**Oryza sativa GER2 (Germin-like protein 8-3)**

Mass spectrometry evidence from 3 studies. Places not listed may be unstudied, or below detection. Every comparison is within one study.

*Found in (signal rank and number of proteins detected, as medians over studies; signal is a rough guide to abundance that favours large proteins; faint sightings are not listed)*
- leaf (Oryza sativa with Magnaporthe oryzae)	no. 700 of 2300 (1 study)
- leaf	no. 1200 of 5400 (2 studies, 540 to 2000)
- seedling	no. 2500 of 4200 (1 study)

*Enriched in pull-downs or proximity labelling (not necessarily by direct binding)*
- pull-down from GPX1-overexpressing line vs wild type — pull-downs from native extracts of 2-week-old rice seedlings — 2.9-fold (n=3)